== Toxoplasma gondii TGGT1_248460 – putative ubiquitin ==

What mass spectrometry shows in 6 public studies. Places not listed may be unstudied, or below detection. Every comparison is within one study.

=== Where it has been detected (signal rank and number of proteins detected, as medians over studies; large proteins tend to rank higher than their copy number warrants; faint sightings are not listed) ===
  tachyzoites [rank 870 of 4400 (3 studies, 810 to 1300)]
  cultured cells [rank 890 of 2600 (1 study)]

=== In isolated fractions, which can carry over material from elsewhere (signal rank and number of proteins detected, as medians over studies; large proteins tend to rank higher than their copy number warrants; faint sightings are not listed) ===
  tachyzoites, exosomes [rank 44 of 320 (1 study)]

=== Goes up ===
  iron depletion (deferoxamine) vs control — Toxoplasma gondii GT1 tachyzoites purified from infected human foreskin fibroblast cultures — 1.5x (n=3)
  1% oxygen vs 21% oxygen, in parasites with RNA-binding-deficient TgPRO mutant — Toxoplasma gondii tachyzoites (RH dKU80 background) complemented with TgPRO, grown in human fibroblasts and isolated — 1.5x (n=3)